# Zfp655 Zinc finger protein 655, Rattus norvegicus [Q5RKG8]

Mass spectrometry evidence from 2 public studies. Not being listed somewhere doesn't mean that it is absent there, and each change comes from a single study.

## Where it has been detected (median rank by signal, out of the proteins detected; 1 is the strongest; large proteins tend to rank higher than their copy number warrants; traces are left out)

spermatids	#2200 of 4200 (1 study)
spermatocytes	#2400 of 4300 (1 study)
INS-1E cells	#7000 of 10000 (1 study)

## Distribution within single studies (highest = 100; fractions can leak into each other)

fractions of INS-1E cells: nucleus 100, membranes 29, whole 14, cytoplasm 4

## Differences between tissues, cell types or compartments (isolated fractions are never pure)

Rattus norvegicus INS-1E cells; nucleus vs total lysate: 6.3× higher (n=3)